Protein abundance in mouse EPP2 pancreatic cancer cells with inducible Cas9 and control guide, DMSO-treated [1-473 of 7570]

EPP2 is a mouse pancreatic cancer cell line. This clone carries a doxycycline-inducible Cas9 and a control guide RNA, and was treated with DMSO as the solvent control for 40 hours. The soluble fraction of a whole-cell lysate was measured by label-free mass spectrometry.

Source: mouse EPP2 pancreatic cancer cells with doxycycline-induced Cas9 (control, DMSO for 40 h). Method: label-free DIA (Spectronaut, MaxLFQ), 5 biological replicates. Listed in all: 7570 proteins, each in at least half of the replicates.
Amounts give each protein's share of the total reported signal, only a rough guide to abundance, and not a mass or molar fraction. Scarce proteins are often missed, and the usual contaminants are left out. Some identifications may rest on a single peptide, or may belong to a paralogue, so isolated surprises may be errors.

Histone H4 (H4c1): 6.2%; Histone H2A type 1-B (H2ac4/H2ac6/H2ac7/…): 3.3%; Histone H2B type 1-F/J/L (H2bc7/H2bc9/H2bc4/…): 3%; Elongation factor 1-alpha 1 (Eef1a1): 2.3%; Histone H3.2 (H3c2): 1.6%; Heat shock protein HSP 90-beta (Hsp90ab1): 1.4%; Glyceraldehyde-3-phosphate dehydrogenase (Gapdh): 1.2%; Actin, cytoplasmic 1 (Actb): 1.2%; Tubulin alpha-1B chain (Tuba1b): 0.93%; Peptidyl-prolyl cis-trans isomerase A (Ppia): 0.84%; Vimentin (Vim): 0.82%; Alpha-enolase (Eno1): 0.81%; Histone H1.3 (H1-3): 0.75%; Pyruvate kinase PKM (Pkm): 0.73%; Ubiquitin-ribosomal protein eS31 fusion protein (Rps27a): 0.7%; L-lactate dehydrogenase A chain (Ldha): 0.68%; Heat shock cognate 71 kDa protein (Hspa8): 0.64%; Nucleolin (Ncl): 0.61%; Cofilin-1 (Cfl1): 0.6%; Tubulin beta-4B chain (Tubb4b): 0.56%; AHNAK nucleoprotein (desmoyokin) (Ahnak): 0.49%; Peroxiredoxin-1 (Prdx1): 0.46%; Histone H1.5 (H1-5): 0.45%; GTP-binding nuclear protein Ran (Ran): 0.45%; Heat shock 70 kDa protein 1A (Hspa1a): 0.41%; Eukaryotic initiation factor 4A-I (Eif4a1): 0.39%.
Heterogeneous nuclear ribonucleoproteins A2/B1 (Hnrnpa2b1): 0.38%; Phosphoglycerate kinase 1 (Pgk1): 0.38%; Tubulin beta-5 chain (Tubb5): 0.37%; Elongation factor 2 (Eef2): 0.35%; Annexin A5 (Anxa5): 0.35%; Nucleoside diphosphate kinase B (Nme2): 0.34%; Heat shock protein HSP 90-alpha (Hsp90aa1): 0.34%; Histone H1.4 (H1-4): 0.32%; Small ribosomal subunit protein uS13 (Rps18): 0.3%; Eukaryotic translation initiation factor 5A-1 (Eif5a): 0.3%; Large ribosomal subunit protein eL6 (Rpl6): 0.3%; Heterogeneous nuclear ribonucleoprotein K (Hnrnpk): 0.29%; Nucleophosmin (Npm1): 0.29%; Small ribosomal subunit protein uS9 (Rps16): 0.29%; Large ribosomal subunit protein eL27 (Rpl27): 0.27%; Small ribosomal subunit protein uS3 (Rps3): 0.27%; Radixin (Rdx): 0.27%; Protein SET (Set): 0.27%; 60 kDa heat shock protein, mitochondrial (Hspd1): 0.26%; Prothymosin alpha (Ptma): 0.26%; Fructose-bisphosphate aldolase A (Aldoa): 0.26%; Annexin A1 (Anxa1): 0.25%; Profilin-1 (Pfn1): 0.24%; Small ribosomal subunit protein eS25 (Rps25): 0.23%; Large ribosomal subunit protein uL15 (Rpl27a): 0.23%; ATP synthase F(1) complex subunit alpha, mitochondrial (Atp5f1a): 0.23%.
Endoplasmin (Hsp90b1): 0.22%; Heterogeneous nuclear ribonucleoprotein U (Hnrnpu): 0.22%; Large ribosomal subunit protein eL14 (Rpl14): 0.22%; Small ribosomal subunit protein uS5 (Rps2): 0.22%; Triosephosphate isomerase (Tpi1): 0.21%; Phosphoglycerate mutase 1 (Pgam1): 0.2%; T-complex protein 1 subunit gamma (Cct3): 0.2%; Malate dehydrogenase, mitochondrial (Mdh2): 0.2%; Large ribosomal subunit protein uL30 (Rpl7): 0.2%; Small ribosomal subunit protein uS4 (Rps9): 0.2%; Large ribosomal subunit protein uL4 (Rpl4): 0.2%; T-complex protein 1 subunit theta (Cct8): 0.2%; High mobility group protein B1 (Hmgb1): 0.2%; 14-3-3 protein zeta/delta (Ywhaz): 0.19%; Small ribosomal subunit protein uS15 (Rps13): 0.19%; Prelamin-A/C (Lmna): 0.19%; Small ribosomal subunit protein uS11 (Rps14): 0.19%; Eukaryotic initiation factor 4A-III (Eif4a3): 0.19%; Adenosylhomocysteinase (Ahcy): 0.18%; Small ribosomal subunit protein RACK1 (Rack1): 0.18%; 116 kDa U5 small nuclear ribonucleoprotein component (Eftud2): 0.18%; Annexin A2 (Anxa2): 0.18%; Calreticulin (Calr): 0.17%; ATP synthase F(1) complex catalytic subunit beta, mitochondrial (Atp5f1b): 0.17%; 10 kDa heat shock protein, mitochondrial (Hspe1): 0.17%; 14-3-3 protein beta/alpha (Ywhab): 0.17%.
Small ribosomal subunit protein eS10 (Rps10): 0.17%; Polyadenylate-binding protein 1 (Pabpc1): 0.16%; Large ribosomal subunit protein eL18 (Rpl18): 0.16%; Large ribosomal subunit protein eL15 (Rpl15): 0.16%; Large ribosomal subunit protein uL24 (Rpl26): 0.16%; Large ribosomal subunit protein eL8 (Rpl7a): 0.16%; Phosphoserine aminotransferase (Psat1): 0.16%; Histone H1.1 (H1-1): 0.16%; Heterogeneous nuclear ribonucleoprotein A3 (Hnrnpa3): 0.16%; Heterogeneous nuclear ribonucleoprotein A1 (Hnrnpa1): 0.16%; Heterogeneous nuclear ribonucleoprotein A/B (Hnrnpab): 0.16%; Histone H2A.Z (H2az1/H2az2): 0.16%; General transcription factor 3C polypeptide 4 (Gtf3c4): 0.15%; Large ribosomal subunit protein uL11 (Rpl12): 0.15%; Tubulin beta-2A chain (Tubb2a): 0.15%; Large ribosomal subunit protein eL13 (Rpl13): 0.15%; Probable ATP-dependent RNA helicase DDX17 (Ddx17): 0.15%; ADP/ATP translocase 2 (Slc25a5): 0.15%; Transitional endoplasmic reticulum ATPase (Vcp): 0.15%; Small ribosomal subunit protein uS10 (Rps20): 0.15%; Elongation factor 1-gamma (Eef1g): 0.15%; Proliferation-associated protein 2G4 (Pa2g4): 0.15%; Spliceosome RNA helicase Ddx39b (Ddx39b): 0.15%; Small ribosomal subunit protein eS1 (Rps3a): 0.15%; Small ribosomal subunit protein eS4 (Rps4x): 0.14%; Stress-induced-phosphoprotein 1 (Stip1): 0.14%.
Small ribosomal subunit protein eS8 (Rps8): 0.14%; Probable ATP-dependent RNA helicase DDX5 (Ddx5): 0.14%; Large ribosomal subunit protein uL13 (Rpl13a): 0.14%; T-complex protein 1 subunit zeta (Cct6a): 0.14%; ATP-dependent RNA helicase DDX3X (Ddx3x): 0.14%; Protein disulfide-isomerase A3 (Pdia3): 0.14%; Poly(rC)-binding protein 2 (Pcbp2): 0.14%; Serine hydroxymethyltransferase, mitochondrial (Shmt2): 0.14%; Transketolase (Tkt): 0.14%; Large ribosomal subunit protein uL22 (Rpl17): 0.14%; Heterogeneous nuclear ribonucleoprotein H (Hnrnph1): 0.14%; Peptidyl-prolyl cis-trans isomerase D (Ppid): 0.14%; Large ribosomal subunit protein uL10 (Rplp0): 0.14%; Small ribosomal subunit protein uS2 (Rpsa): 0.14%; S-formylglutathione hydrolase (Esd): 0.13%; Spermidine synthase (Srm): 0.13%; Small ribosomal subunit protein eS7 (Rps7): 0.13%; Rho GDP-dissociation inhibitor 1 (Arhgdia): 0.13%; Small ribosomal subunit protein uS12 (Rps23): 0.13%; 14-3-3 protein epsilon (Ywhae): 0.13%; Glutathione S-transferase omega-1 (Gsto1): 0.12%; Small ribosomal subunit protein uS8 (Rps15a): 0.12%; Small ribosomal subunit protein eS28 (Rps28): 0.12%; Poly(rC)-binding protein 1 (Pcbp1): 0.12%; T-complex protein 1 subunit alpha (Tcp1): 0.12%; L-lactate dehydrogenase B chain (Ldhb): 0.12%.
Peroxiredoxin-6 (Prdx6b): 0.12%; Stress-70 protein, mitochondrial (Hspa9): 0.12%; Large ribosomal subunit protein uL14 (Rpl23): 0.12%; Endoplasmic reticulum chaperone BiP (Hspa5): 0.12%; Y-box-binding protein 1 (Ybx1): 0.12%; D-3-phosphoglycerate dehydrogenase (Phgdh): 0.12%; Large ribosomal subunit protein uL23 (Rpl23a): 0.12%; Heterogeneous nuclear ribonucleoproteins C1/C2 (Hnrnpc): 0.12%; Small ribosomal subunit protein eS19 (Rps19): 0.12%; Large ribosomal subunit protein eL36 (Rpl36): 0.12%; Moesin (Msn): 0.12%; Large ribosomal subunit protein uL5 (Rpl11): 0.11%; Prostaglandin E synthase 3 (Ptges3): 0.11%; Adenine phosphoribosyltransferase (Aprt): 0.11%; Small ribosomal subunit protein eS6 (Rps6): 0.11%; Heterogeneous nuclear ribonucleoprotein D0 (Hnrnpd): 0.11%; Large ribosomal subunit protein eL30 (Rpl30): 0.11%; Elongation factor 1-delta (Eef1d): 0.11%; RNA-binding protein FUS (Fus): 0.11%; Large ribosomal subunit protein uL29 (Rpl35): 0.11%; Leucine-rich repeat-containing protein 59 (Lrrc59): 0.11%; Hyaluronan synthase 1 (Has1): 0.11%; T-complex protein 1 subunit delta (Cct4): 0.11%; Large ribosomal subunit protein eL31 (Rpl31): 0.11%; T-complex protein 1 subunit beta (Cct2): 0.11%; Peroxiredoxin-6 (Prdx6): 0.1%.
Large ribosomal subunit protein uL1 (Rpl10a): 0.1%; Large ribosomal subunit protein uL2 (Rpl8): 0.1%; Large ribosomal subunit protein eL24 (Rpl24): 0.1%; Eukaryotic translation initiation factor 2 subunit 1 (Eif2s1): 0.1%; Proteasome subunit alpha type-7 (Psma7): 0.1%; S-methyl-5'-thioadenosine phosphorylase (Mtap): 0.1%; Myosin-10 (Myh10): 0.1%; Aspartate--tRNA ligase, cytoplasmic (Dars1): 0.1%; Serine/arginine-rich splicing factor 3 (Srsf3): 0.099%; Small ribosomal subunit protein uS17 (Rps11): 0.097%; Large ribosomal subunit protein uL16 (Rpl10): 0.097%; Large ribosomal subunit protein eL22 (Rpl22): 0.097%; Protein arginine N-methyltransferase 1 (Prmt1): 0.097%; ADP-ribosylation factor 1 (Arf1): 0.096%; RuvB-like 2 (Ruvbl2): 0.095%; Inorganic pyrophosphatase (Ppa1): 0.094%; Proliferating cell nuclear antigen (Pcna): 0.092%; Heterogeneous nuclear ribonucleoprotein M (Hnrnpm): 0.091%; Acidic leucine-rich nuclear phosphoprotein 32 family member B (Anp32b): 0.091%; Importin-5 (Ipo5): 0.091%; Filamin-A (Flna): 0.091%; Large ribosomal subunit protein eL20 (Rpl18a): 0.09%; Myosin-9 (Myh9): 0.09%; Calnexin (Canx): 0.089%; Ubiquitin-conjugating enzyme E2 variant 1 (Ube2v1): 0.089%; Heat shock 70 kDa protein 4 (Hspa4): 0.088%.
Nucleosome assembly protein 1-like 1 (Nap1l1): 0.088%; Polypyrimidine tract-binding protein 1 (Ptbp1): 0.088%; Inosine-5'-monophosphate dehydrogenase 2 (Impdh2): 0.086%; T-complex protein 1 subunit eta (Cct7): 0.086%; Large ribosomal subunit protein uL18 (Rpl5): 0.086%; Large ribosomal subunit protein uL6 (Rpl9): 0.085%; Small ribosomal subunit protein uS7 (Rps5): 0.084%; Small ribosomal subunit protein eS12 (Rps12): 0.084%; Small nuclear ribonucleoprotein Sm D2 (Snrpd2): 0.083%; Nascent polypeptide-associated complex subunit alpha, muscle-specific form (Naca): 0.083%; Heterogeneous nuclear ribonucleoprotein L (Hnrnpl): 0.081%; Nuclear pore complex protein Nup155 (Nup155): 0.081%; SERPINE1 mRNA-binding protein 1 (Serbp1): 0.08%; Peptidyl-prolyl cis-trans isomerase FKBP4 (Fkbp4): 0.08%; T-complex protein 1 subunit epsilon (Cct5): 0.08%; Glucose-6-phosphate isomerase (Gpi): 0.079%; Reticulon-4 (Rtn4): 0.079%; ADP/ATP translocase 1 (Slc25a4): 0.078%; Bifunctional purine biosynthesis protein ATIC (Atic): 0.078%; Nucleolar RNA helicase 2 (Ddx21): 0.077%; Proteasome subunit alpha type-1 (Psma1): 0.077%; Transgelin-2 (Tagln2): 0.077%; Chloride intracellular channel protein 1 (Clic1): 0.077%; Acidic leucine-rich nuclear phosphoprotein 32 family member A (Anp32a): 0.076%; Small ribosomal subunit protein eS21 (Rps21): 0.076%; Serpin H1 (Serpinh1): 0.076%.
Small ribosomal subunit protein eS17 (Rps17): 0.076%; Heterogeneous nuclear ribonucleoprotein F (Hnrnpf): 0.076%; Ras-related protein Rab-8A (Rab8a): 0.076%; DNA replication licensing factor MCM3 (Mcm3): 0.075%; Ubiquitin-conjugating enzyme E2 N (Ube2n): 0.075%; Serine/arginine-rich splicing factor 4 (Srsf4): 0.074%; Fatty acid synthase (Fasn): 0.074%; Serine/arginine-rich splicing factor 1 (Srsf1): 0.074%; High mobility group protein B2 (Hmgb2): 0.074%; High mobility group protein HMG-I/HMG-Y (Hmga1): 0.074%; Large ribosomal subunit protein eL34 (Rpl34): 0.072%; Filamin-B (Flnb): 0.072%; Histone-binding protein RBBP4 (Rbbp4): 0.072%; Eukaryotic translation initiation factor 2 subunit 3, X-linked (Eif2s3x): 0.072%; Aldo-keto reductase family 1 member B1 (Akr1b1): 0.072%; Actin, cytoplasmic 2 (Actg1): 0.071%; Malate dehydrogenase, cytoplasmic (Mdh1): 0.071%; Serine/arginine-rich splicing factor 7 (Srsf7): 0.071%; Myb-binding protein 1A (Mybbp1a): 0.07%; Aspartate aminotransferase, mitochondrial (Got2): 0.07%; 26S proteasome regulatory subunit 4 (Psmc1): 0.07%; Small nuclear ribonucleoprotein Sm D3 (Snrpd3): 0.069%; Ubiquitin-like modifier-activating enzyme 1 (Uba1): 0.068%; Lamina-associated polypeptide 2, isoforms alpha/zeta (Tmpo): 0.068%; Macrophage migration inhibitory factor (Mif): 0.068%; Importin subunit beta-1 (Kpnb1): 0.068%.
C-1-tetrahydrofolate synthase, cytoplasmic (Mthfd1): 0.067%; Large ribosomal subunit protein uL3 (Rpl3): 0.067%; Citrate synthase, mitochondrial (Cs): 0.066%; Solute carrier family 25 member 3 (Slc25a3): 0.066%; Cytosol aminopeptidase (Lap3): 0.065%; Protein RCC2 (Rcc2): 0.065%; Clathrin heavy chain 1 (Cltc): 0.064%; Histone H1.2 (H1-2): 0.064%; Proteasome subunit alpha type-4 (Psma4): 0.064%; Heterogeneous nuclear ribonucleoprotein R (Hnrnpr): 0.064%; Asparagine synthetase [glutamine-hydrolyzing] (Asns): 0.063%; Large ribosomal subunit protein eL38 (Rpl38): 0.063%; 6-phosphogluconate dehydrogenase, decarboxylating (Pgd): 0.063%; Small nuclear ribonucleoprotein-associated protein B (Snrpb): 0.062%; Splicing factor, proline- and glutamine-rich (Sfpq): 0.062%; 14-3-3 protein eta (Ywhah): 0.062%; Tubulin alpha-8 chain (Tuba8): 0.062%; Small ribosomal subunit protein eS26 (Rps26): 0.062%; Rho-related GTP-binding protein RhoC (Rhoc): 0.062%; ELAV-like protein 1 (Elavl1): 0.061%; Glutathione S-transferase P 1 (Gstp1): 0.061%; Annexin A3 (Anxa3): 0.06%; RuvB-like 1 (Ruvbl1): 0.06%; Rab GDP dissociation inhibitor beta (Gdi2): 0.06%; Eukaryotic translation initiation factor 3 subunit C (Eif3c): 0.06%; Myosin regulatory light chain 12B (Myl12b): 0.059%.
Calcyclin-binding protein (Cacybp): 0.059%; Ran-specific GTPase-activating protein (Ranbp1): 0.059%; Eukaryotic translation initiation factor 4 gamma 1 (Eif4g1): 0.058%; Multifunctional protein CAD (Cad): 0.058%; Hsc70-interacting protein (St13): 0.058%; Cyclin-dependent kinase 1 (Cdk1): 0.058%; Exportin-2 (Cse1l): 0.057%; Destrin (Dstn): 0.057%; Hsp90 co-chaperone Cdc37 (Cdc37): 0.057%; Aspartate aminotransferase, cytoplasmic (Got1): 0.057%; Asparagine--tRNA ligase, cytoplasmic (Nars1): 0.057%; Microfibrillar-associated protein 1A (Mfap1a/Mfap1b): 0.057%; Glycine--tRNA ligase (Gars1): 0.056%; Tubulin alpha-3 chain (Tuba3a): 0.056%; Protein disulfide-isomerase A6 (Pdia6): 0.056%; Proteasome subunit alpha type-6 (Psma6): 0.056%; Nucleoside diphosphate kinase A (Nme1): 0.056%; Thioredoxin-like protein 1 (Txnl1): 0.056%; Adenylyltransferase and sulfurtransferase MOCS3 (Mocs3): 0.056%; 14-3-3 protein gamma (Ywhag): 0.056%; Cell division control protein 42 homolog (Cdc42): 0.056%; 26S proteasome regulatory subunit 7 (Psmc2): 0.055%; Transcription intermediary factor 1-beta (Trim28): 0.055%; Ubiquitin-like FUBI-ribosomal protein eS30 fusion protein (Fau): 0.055%; Large ribosomal subunit protein eL21 (Rpl21): 0.055%; F-actin-capping protein subunit alpha-1 (Capza1): 0.055%.
26S proteasome non-ATPase regulatory subunit 11 (Psmd11): 0.055%; Spectrin beta chain, non-erythrocytic 1 (Sptbn1): 0.055%; A-kinase anchor protein 9 (Akap9): 0.054%; Serpin B6 (Serpinb6): 0.054%; RNA-binding protein EWS (Ewsr1): 0.054%; SAP domain-containing ribonucleoprotein (Sarnp): 0.054%; ATP synthase F(1) complex subunit gamma, mitochondrial (Atp5f1c): 0.054%; Heterogeneous nuclear ribonucleoprotein A0 (Hnrnpa0): 0.054%; Eukaryotic translation initiation factor 3 subunit D (Eif3d): 0.053%; ATP-dependent RNA helicase DDX39A (Ddx39a): 0.053%; Small ribosomal subunit protein uS19 (Rps15): 0.053%; Non-POU domain-containing octamer-binding protein (Nono): 0.053%; Eukaryotic peptide chain release factor subunit 1 (Etf1): 0.053%; TAR DNA-binding protein 43 (Tardbp): 0.053%; Hepatoma-derived growth factor (Hdgf): 0.053%; Splicing factor U2AF 65 kDa subunit (U2af2): 0.053%; Isoleucine--tRNA ligase, cytoplasmic (Iars1): 0.052%; Elongation factor Tu, mitochondrial (Tufm): 0.052%; RNA-binding protein Raly (Raly): 0.052%; Epidermal growth factor receptor kinase substrate 8 (Eps8): 0.052%; Cellular retinoic acid-binding protein 1 (Crabp1): 0.051%; Tubulin beta-6 chain (Tubb6): 0.051%; Proteasome subunit alpha type-5 (Psma5): 0.051%; Peptidyl-prolyl cis-trans isomerase FKBP3 (Fkbp3): 0.051%; Deoxyuridine 5'-triphosphate nucleotidohydrolase (Dut): 0.051%; Large ribosomal subunit protein eL42 (Rpl36a): 0.051%.
Lysine--tRNA ligase (Kars1): 0.051%; Valine--tRNA ligase (Vars1): 0.05%; Large ribosomal subunit protein eL28 (Rpl28): 0.05%; Protein S100-A6 (S100a6): 0.05%; 14-3-3 protein theta (Ywhaq): 0.05%; Fascin (Fscn1): 0.049%; SUMO-activating enzyme subunit 2 (Uba2): 0.049%; Importin-7 (Ipo7): 0.049%; Tropomyosin alpha-3 chain (Tpm3): 0.049%; Eukaryotic translation initiation factor 2 subunit 2 (Eif2s2): 0.049%; Keratin, type II cytoskeletal 8 (Krt8): 0.048%; Galectin-1 (Lgals1): 0.048%; Actin-related protein 2/3 complex subunit 4 (Arpc4): 0.047%; SUMO-conjugating enzyme UBC9 (Ube2i): 0.047%; Eukaryotic translation initiation factor 3 subunit B (Eif3b): 0.047%; S-adenosylmethionine synthase isoform type-2 (Mat2a): 0.047%; Ras GTPase-activating protein-binding protein 1 (G3bp1): 0.047%; Core histone macro-H2A.1 (Macroh2a1): 0.046%; Synaptonemal complex protein 2 (Sycp2): 0.046%; Septin-9 (Septin9): 0.046%; Arginine--tRNA ligase, cytoplasmic (Rars1): 0.046%; Ezrin (Ezr): 0.046%; Plectin (Plec): 0.046%; 26S proteasome regulatory subunit 6A (Psmc3): 0.046%; Eukaryotic translation initiation factor 4B (Eif4b): 0.046%; DNA repair nuclease/redox regulator APEX1 (Apex1): 0.045%.
Staphylococcal nuclease domain-containing protein 1 (Snd1): 0.045%; Prolyl endopeptidase (Prep): 0.045%; Y-box-binding protein 3 (Ybx3): 0.045%; F-actin-capping protein subunit beta (Capzb): 0.045%; Ornithine aminotransferase, mitochondrial (Oat): 0.045%; Large ribosomal subunit protein eL33 (Rpl35a): 0.045%; Adenylosuccinate synthetase isozyme 2 (Adss2): 0.045%; Transcription factor BTF3 (Btf3): 0.045%; Nuclear migration protein nudC (Nudc): 0.045%; rRNA 2'-O-methyltransferase fibrillarin (Fbl): 0.045%; Ras-related protein Rab-7a (Rab7a): 0.044%; Proteasome subunit beta type-6 (Psmb6): 0.044%; Myosin-11 (Myh11): 0.044%; Lamin-B1 (Lmnb1): 0.044%; eIF5-mimic protein 2 (Bzw1): 0.044%; Small ribosomal subunit protein eS24 (Rps24): 0.044%; Histone deacetylase 1 (Hdac1): 0.044%; High mobility group protein HMGI-C (Hmga2): 0.044%; DNA replication licensing factor MCM2 (Mcm2): 0.044%; Glutaredoxin-3 (Glrx3): 0.043%; Heterogeneous nuclear ribonucleoprotein Q (Syncrip): 0.043%; Serine/arginine-rich splicing factor 2 (Srsf2): 0.043%; Peroxiredoxin-2 (Prdx2): 0.043%; 26S proteasome regulatory subunit 6B (Psmc4): 0.043%; Peptidyl-prolyl cis-trans isomerase B (Ppib): 0.043%; Prostaglandin G/H synthase 1 (Ptgs1): 0.043%.
Eukaryotic translation initiation factor 3 subunit F (Eif3f): 0.043%; Eukaryotic translation initiation factor 6 (Eif6): 0.043%; ATP-dependent RNA helicase DDX25 (Ddx25): 0.042%; Serine--tRNA ligase, cytoplasmic (Sars1): 0.042%; 26S proteasome non-ATPase regulatory subunit 2 (Psmd2): 0.042%; Serine/threonine-protein phosphatase PP1-gamma catalytic subunit (Ppp1cc): 0.042%; Actin-related protein 3 (Actr3): 0.042%; DNA replication licensing factor MCM5 (Mcm5): 0.042%; Far upstream element-binding protein 2 (Khsrp): 0.042%; Eukaryotic translation initiation factor 4H (Eif4h): 0.041%; FACT complex subunit SPT16 (Supt16h): 0.041%; Dihydropyrimidinase-related protein 3 (Dpysl3): 0.041%; Transportin-1 (Tnpo1): 0.041%; Proteasome subunit beta type-4 (Psmb4): 0.041%; RNA-binding motif protein, X chromosome (Rbmx): 0.041%; Eukaryotic translation initiation factor 3 subunit A (Eif3a): 0.041%; Calponin-3 (Cnn3): 0.041%; Protein SGT1 homolog (Sugt1): 0.04%; 26S proteasome non-ATPase regulatory subunit 13 (Psmd13): 0.04%; Small nuclear ribonucleoprotein Sm D1 (Snrpd1): 0.04%; Delta-1-pyrroline-5-carboxylate synthase (Aldh18a1): 0.04%; Thioredoxin (Txn): 0.04%; Tubulin alpha-4A chain (Tuba4a): 0.04%; Protein disulfide-isomerase (P4hb): 0.04%; Ras-related C3 botulinum toxin substrate 1 (Rac1): 0.04%; WD repeat-containing protein 1 (Wdr1): 0.04%.
Polyadenylate-binding protein 2 (Pabpn1): 0.04%; GMP synthase [glutamine-hydrolyzing] (Gmps): 0.039%; Bifunctional phosphoribosylaminoimidazole carboxylase/phosphoribosylaminoimidazole succinocarboxamide synthetase (Paics): 0.039%; Proteasome subunit alpha type-3 (Psma3): 0.039%; Proteasome subunit beta type-1 (Psmb1): 0.039%; Lupus La protein homolog (Ssb): 0.039%; FACT complex subunit SSRP1 (Ssrp1): 0.039%; Dihydropyrimidinase-related protein 2 (Dpysl2): 0.039%; Large ribosomal subunit protein eL19 (Rpl19): 0.039%; Eukaryotic translation initiation factor 3 subunit G (Eif3g): 0.039%; Splicing factor 3B subunit 2 (Sf3b2): 0.039%; Eukaryotic translation initiation factor 3 subunit J-A (Eif3j1): 0.039%; Septin-2 (Septin2): 0.038%; Splicing factor 3B subunit 1 (Sf3b1): 0.038%; Mitotic checkpoint protein BUB3 (Bub3): 0.038%; Activator of 90 kDa heat shock protein ATPase homolog 1 (Ahsa1): 0.038%; Fatty acid-binding protein 5 (Fabp5): 0.038%; Bifunctional glutamate/proline--tRNA ligase (Eprs1): 0.038%; Protein DEK (Dek): 0.038%; ATP-dependent RNA helicase A (Dhx9): 0.038%; CCHC-type zinc finger nucleic acid binding protein (Cnbp): 0.038%; Caldesmon 1 (Cald1): 0.037%; Obg-like ATPase 1 (Ola1): 0.037%; THO complex subunit 4 (Alyref): 0.037%; Cold shock domain-containing protein E1 (Csde1): 0.037%; Glucose-6-phosphate 1-dehydrogenase X (G6pdx): 0.037%.
Ribose-phosphate pyrophosphokinase 1 (Prps1): 0.037%; Actin-related protein 2/3 complex subunit 1B (Arpc1b): 0.037%; Translocon-associated protein subunit alpha (Ssr1): 0.037%; Acidic leucine-rich nuclear phosphoprotein 32 family member E (Anp32e): 0.037%; DNA topoisomerase 2-alpha (Top2a): 0.037%; Ribonuclease inhibitor (Rnh1): 0.037%; Phosphatidylethanolamine-binding protein 1 (Pebp1): 0.037%; Low molecular weight phosphotyrosine protein phosphatase (Acp1): 0.037%; RNA cytosine C(5)-methyltransferase NSUN2 (Nsun2): 0.037%; DNA replication licensing factor MCM7 (Mcm7): 0.036%; Guanine nucleotide-binding protein G(I)/G(S)/G(T) subunit beta-1 (Gnb1): 0.036%; Prohibitin 1 (Phb1): 0.036%; KH domain-containing, RNA-binding, signal transduction-associated protein 1 (Khdrbs1): 0.036%; ATP synthase peripheral stalk subunit OSCP, mitochondrial (Atp5po): 0.036%; eIF5-mimic protein 1 (Bzw2): 0.036%; Calpain-2 catalytic subunit (Capn2): 0.035%; ATP synthase F(0) complex subunit e, mitochondrial (Atp5me): 0.035%; Eukaryotic translation initiation factor 3 subunit H (Eif3h): 0.035%; Eukaryotic translation initiation factor 4E (Eif4e): 0.035%; Inositol monophosphatase 1 (Impa1): 0.035%; RNA-binding protein 3 (Rbm3): 0.035%; Ubiquitin-conjugating enzyme E2 K (Ube2k): 0.035%; Large ribosomal subunit protein eL32 (Rpl32): 0.035%; Neuropilin-2 (Nrp2): 0.035%; Inositol-3-phosphate synthase 1 (Isyna1): 0.035%; Nucleolar and coiled-body phosphoprotein 1 (Nolc1): 0.035%.
Ras-related protein Rab-1A (Rab1a): 0.035%; Ras GTPase-activating-like protein IQGAP1 (Iqgap1): 0.034%; Heat shock protein 105 kDa (Hsph1): 0.034%; ATP synthase F(1) complex subunit epsilon, mitochondrial (Atp5f1e): 0.034%; Importin subunit alpha-1 (Kpna2): 0.034%; Ras-related protein Rab-11A (Rab11a): 0.034%; Small ribosomal subunit protein eS27-like (Rps27l): 0.034%; Ubiquitin-conjugating enzyme E2 D2 (Ube2d2): 0.034%; 26S proteasome regulatory subunit 10B (Psmc6): 0.033%; Beta-enolase (Eno3): 0.033%; Cytosolic acyl coenzyme A thioester hydrolase (Acot7): 0.033%; NADH-cytochrome b5 reductase 3 (Cyb5r3): 0.033%; Coiled-coil-helix-coiled-coil-helix domain-containing protein 2 (Chchd2): 0.033%; Coatomer subunit alpha (Copa): 0.033%; UDP-glucose 6-dehydrogenase (Ugdh): 0.033%; Adenosine 5'-monophosphoramidase HINT1 (Hint1): 0.033%; Galactokinase (Galk1): 0.033%; Neutral alpha-glucosidase AB (Ganab): 0.033%; Small COPII coat GTPase SAR1B (Sar1b): 0.032%; Splicing factor 3B subunit 3 (Sf3b3): 0.032%; DNA damage-binding protein 1 (Ddb1): 0.032%; ATP synthase F(0) complex subunit f, mitochondrial (Atp5mf): 0.032%; Vigilin (Hdlbp): 0.032%; Cullin-associated NEDD8-dissociated protein 1 (Cand1): 0.032%; Ubiquitin carboxyl-terminal hydrolase 14 (Usp14): 0.032%; Alcohol dehydrogenase class-3 (Adh5): 0.032%.
Pre-mRNA-processing factor 19 (Prpf19): 0.032%; Chromobox protein homolog 3 (Cbx3): 0.032%; Serine/threonine-protein phosphatase 2A 65 kDa regulatory subunit A alpha isoform (Ppp2r1a): 0.032%; Heat shock protein 75 kDa, mitochondrial (Trap1): 0.032%; Macrophage-capping protein (Capg): 0.031%.

Histones and elongation factor 1-alpha head the list, followed by cytoskeletal proteins, chaperones and the glycolytic enzymes Gapdh, Eno1, Pkm and Ldha, as expected for a fast-growing cultured line. Vimentin ranks among the most abundant proteins. Ribosomal proteins and nucleolar proteins such as nucleolin and nucleophosmin are also prominent.